MAN2A1, Alpha-mannosidase in Macaca mulatta

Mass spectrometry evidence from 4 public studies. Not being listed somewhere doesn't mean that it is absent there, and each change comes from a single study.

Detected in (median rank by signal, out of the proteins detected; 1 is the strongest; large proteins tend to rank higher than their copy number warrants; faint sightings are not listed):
- seminal plasma	rank 420 of 1600 (1 study)
- cerebrospinal fluid	rank 510 of 750 (1 study)
- stomach	rank 1700 of 6600 (1 study)
- liver	rank 2100 of 4900 (1 study)
- duodenum	rank 2300 of 5900 (1 study)
- adrenal gland	rank 2700 of 7100 (1 study)
- kidney	rank 2500 of 5900 (1 study)
- cecum	rank 2600 of 6500 (1 study)
- pancreas	rank 2500 of 5300 (1 study)
- ileocecum	rank 3000 of 5300 (1 study)
- pituitary gland	rank 3600 of 7200 (1 study)
- thymus	rank 3600 of 6800 (1 study)
- aortic arch	rank 3200 of 4800 (1 study)

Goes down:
- albumin-depleted amniotic fluid from pregnant rhesus macaques | gestation day 110 vs day 85 | 1.4-fold (n=7)